Title: Bacillus subtilis cysC, Probable adenylyl-sulfate kinase

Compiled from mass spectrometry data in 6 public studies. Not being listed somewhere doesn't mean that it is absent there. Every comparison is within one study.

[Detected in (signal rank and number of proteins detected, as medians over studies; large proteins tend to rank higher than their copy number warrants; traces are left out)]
- pellicle biofilm  rank 120 of 2500 (1 study)
- cultured cells  rank 840 of 1700 (4 studies, 360 to 1200)

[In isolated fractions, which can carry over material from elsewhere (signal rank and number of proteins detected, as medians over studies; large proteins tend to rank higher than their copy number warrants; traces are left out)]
- cultured cells, cytosol  rank 150 of 1100 (1 study)

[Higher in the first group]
- transition phase vs late exponential phase, wild type, in Bacillus subtilis 168 cells grown in LB: 2.1-fold (n=4)

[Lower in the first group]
- ymcA deletion vs wild type, 60 min after shift to 54 °C, in Bacillus subtilis cultures grown in LB medium at 37 °C: 7.1-fold (n=3)
- ymcA deletion vs wild type, late exponential phase, in Bacillus subtilis 168 cells grown in LB: quantified only in WT late exp. (n=4)